Title: Tenascin-N (Tnn), Mus musculus

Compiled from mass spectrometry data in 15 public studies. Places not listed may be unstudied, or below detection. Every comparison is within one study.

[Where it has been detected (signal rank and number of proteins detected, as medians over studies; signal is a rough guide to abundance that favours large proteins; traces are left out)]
- periodontal ligament; rank 5 of 500 (1 study)
- humerus; rank 58 of 240 (1 study)
- aortic root; rank 780 of 2400 (1 study)
- forepaw; rank 960 of 3500 (1 study)
- tendon; rank 1800 of 3600 (1 study)
- cortical GFP-negative cells; rank 2000 of 3900 (2 studies, 1600 to 2500)
- embryonic fibroblasts; rank 4100 of 8800 (1 study)
- liver; rank 3700 of 7300 (3 studies, 2200 to 4400)

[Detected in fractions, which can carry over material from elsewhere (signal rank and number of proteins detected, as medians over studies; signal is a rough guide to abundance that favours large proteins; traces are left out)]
- MC3T3-E1 osteoblasts, extracellular vesicles; rank 33 of 650 (1 study)

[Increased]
- conditioned medium of lethally irradiated mouse 3T3-J2 fibroblast feeder cells | low-quality vs standard-quality feeder layer, medium at 16 h | 13× (n=3)
- conditioned medium of primary astrocytes cultured from newborn mice | Mmp2 knockout vs wild type | 2.9× (n=7)

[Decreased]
- tibial cortical bone of adult male C57BL/6JCrl mice with bone marrow removed | adenine-induced chronic kidney disease vs control diet, both vehicle-treated | 2.8× (n=5)
- livers of adult female mice after 24 h fasting | hepatocyte Tsc1 knockout vs wild type | 2.1× (n=4)
- livers of adult female mice after 24 h fasting | hepatocyte Tsc1 knockout with RagA GTP vs wild type | 3.6× (n=4)

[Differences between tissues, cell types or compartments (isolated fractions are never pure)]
- Mus musculus | GFP-positive interneurons vs GFP-negative cells, both from sham mice | quantified only in Sham GFP- (n=6)
- Mus musculus | GFP-positive interneurons vs GFP-negative cells, both sham | 3.4× higher (n=6)